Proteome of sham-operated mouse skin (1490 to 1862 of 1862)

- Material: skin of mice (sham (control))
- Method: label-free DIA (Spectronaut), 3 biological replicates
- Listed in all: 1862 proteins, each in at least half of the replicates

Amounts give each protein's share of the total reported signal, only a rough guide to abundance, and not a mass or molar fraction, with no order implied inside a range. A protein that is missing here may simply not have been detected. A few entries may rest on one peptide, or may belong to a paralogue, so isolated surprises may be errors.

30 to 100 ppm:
Abce1; Abcf2; Abhd12; Acadsb; Acap2; Acot7; Acp3; Acp6; Acsf2; Acsl4; Actl6a; Adprs; Adsl; Adss2; Aebp1; Afdn; Alad; Aldh16a1; Aldoc; Alg5; Ank3; Anxa9; Aoc3; Ap1g1; Apoa4; Arhgef1.
Arl2; Asah1; Asph; Atg7; Atl2; Atp13a1; Atp6v0a1; Atxn2l; Azgp1; Bag1; Bag6; Baiap2; Bax; Bpgm; Brix1; C4b; C8b; C9; Cab39l; Cacybp; Cad; Ccdc22; Cdc5l; Cdv3; Cenpv; Cfh.
Chd4; Chmp2a; Chp1; Clic4; Cluh; Cnp; Coasy; Col14a1; Copg1; Cops5; Coq9; Cp; Cpped1; Cpt2; Csnk2a2; Ctbp1; Ctnnbl1; Ctsc; Cul3; Cyp2f2; Dbt; Ddi2; Ddx46; Dis3; Dmd; Dnaja1.
Dnajb4; Dohh; E9Q035; Ecpas; Eif2b4; Eif3m; Eif5b; Emc1; Emc3; Emd; Epb41l2; Eps15; Eps15l1; Erap1; Erbin; Erlin2; Esyt2; Fermt3; Fhl2; Flii; Fubp1; G3bp2; Gale; Galk1; Gatd1; Gja1.
Gls; Gmppa; Gmps; Gnas; Gnb1; Gorasp2; Gpd1l; Gpd2; Gphn; Gpld1; Gsk3b; Gspt2; Gtf2i; Hip1r; Hmox2; Hnrnpll; Hnrnpul1; Hpcal1; Hsd17b11; Iars1; Ipo7; Ist1; Itih2; Itpr3; Klc1; Ktn1.
Lamb1; Larp1; Lpp; Lrp1; Lrpap1; Lrpprc; Luc7l3; Mab21l4; Macf1; Map7d1; Mcam; Mcm6; Mcm7; Mecp2; Metap1; Mri1; Mrps34; Mrto4; Mtnd5; Myo1d; Myo1e; Myo6; Naa25; Nampt; Napg; Naxd.
Nckap1; Nit1; Nomo1; Nploc4; Nt5c3a; Nucb1; Nudcd1; Nudt21; Nup93; Opa1; Pacsin3; Pak2; Palld; Pdxdc1; Pes1; Pla2g4a; Plxnb2; Pmvk; Ppa2; Ppp2r5c; Prcp; Prkaa1; Prpf38b; Prpsap1; Psme3; Ptgfrn.
Ptgis; Ptgs1; Ptpn11; Puf60; Rab21; Rab35; Rab5b; Rad21; Rae1; Ranbp2; Rbm25; Rbmxl1; Rcn2; Rnpep; Rpa1; Rprd1b; Rps6ka3; Rragc; Rrm1; RTRAF; Ruvbl1; Scamp1; Scamp2; Scfd1; Sec14l2; Sephs1.
Septin11; Sh3glb1; Skic8; Smap1; Smarca5; Smpd2; Snrnp200; Sorbs1; Src; Srp68; Srrm1; Srrt; Ssbp1; Stat3; Stoml2; Strn; Suclg2; Sun1; Supt16h; Tacc2; Tcerg1; Tgm2; Thoc3; Timm44; Tiprl; Tjp1.
Tjp2; Tm9sf2; Tmco1; Tmx3; Tnc; Tomm70; Tor1aip1; Tpr; Trip12; Trnt1; Tsg101; Ttc38; Tuft1; Ubap2l; Uchl5; Uggt1; Unc45a; Urod; Usp9x; Washc4; Wnk1; Zw10.

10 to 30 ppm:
Actr10; Ankfy1; Ap1g2; Ap3b1; Ap3m1; Apmap; Appl1; Arfgef1; Atp6v1c1; Atxn10; Bicd2; Birc6; C8a; Carmil1; Cask; Ccar1; Ccdc47; Cdk5; Ckap5; Cops7a; Cpsf6.
Ctps1; Cul5; Cyrib; Dctn4; Dera; Dhfr; Dnajc2; Dync1li2; Efl1; Enah; Epcam; Exoc2; Exoc5; Faf2; Flot2; Fnta; Gnaq; Gtf2f1; Hectd1; Hook3; Ipo4.
Ipo9; Kif13a; Kif21a; Kpna2; Lama5; Lamtor1; Lnpep; Lrrfip1; Lsp1; Ltbp4; Luc7l; Man2c1; Map2k4; Map3k20; Mars1; Mat2b; Mdp1; Mthfd1l; Myo18a; Nae1; Nceh1.
Nfkb1; Nifk; Nup98; Nxn; Ociad1; P01644 (Ig kappa chain V-V region HP R16.7); Pacsin2; Pafah2; Pds5a; Pds5b; Pelo; Pgm3; Plscr3; Polr2h; Ppp3r1; Ppp6r3; Prkaca; Rab11fip1; Rab27b; Rabggta; Sfxn1.
Slk; Smarcc2; Smarcd2; Smc3; Snw1; Sptb; Stat5b; Stxbp1; Sugt1; Supt5h; Svil; Tcof1; Tfrc; Thoc2; Tom1l2; Tomm34; Tsnax; Uba5; Ubr4; Ugt1a1; Usp15.
Vps18; Wbp11; Xpo5.

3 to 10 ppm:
Dock1; Nup160; Nup188; Plcg2; Qrich1; Rock1; Slc25a20; Smap; Tex10.